HPRT1 Hypoxanthine phosphoribosyltransferase, Equus caballus [F6SZG4]

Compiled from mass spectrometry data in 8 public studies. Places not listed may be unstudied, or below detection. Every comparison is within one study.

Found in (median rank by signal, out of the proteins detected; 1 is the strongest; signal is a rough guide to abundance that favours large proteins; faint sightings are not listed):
* synovial fluid: rank 150 of 670 (1 study)
* left atrium: rank 380 of 3100 (3 studies, 210 to 600)
* right atrium: rank 450 of 3900 (2 studies, 370 to 520)
* right ventricle: rank 640 of 4600 (1 study)
* left ventricle: rank 560 of 3600 (2 studies, 450 to 670)
* common digital extensor tendon: rank 650 of 3800 (1 study)
* superficial digital flexor tendon: rank 810 of 4600 (1 study)
* endometrium: rank 550 of 2000 (1 study)
* myofibroblasts: rank 820 of 3200 (1 study)
* deep digital flexor tendon: rank 960 of 3900 (1 study)
* articular cartilage: rank 880 of 3000 (1 study)

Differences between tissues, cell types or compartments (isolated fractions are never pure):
* deep digital flexor tendon vs common digital extensor tendon — Equus caballus — 1.6x lower (n=19)